trappc6b (Trafficking protein particle complex subunit 6b) in Danio rerio

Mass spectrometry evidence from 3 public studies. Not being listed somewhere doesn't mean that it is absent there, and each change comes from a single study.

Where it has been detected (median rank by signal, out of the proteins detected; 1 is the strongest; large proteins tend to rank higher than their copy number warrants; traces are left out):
- ventricle  rank 2800 of 5000 (1 study)
- atrium  rank 3000 of 5300 (1 study)
- larva  rank 3800 of 6000 (1 study)
- PAC2 cells  rank 4200 of 6400 (1 study)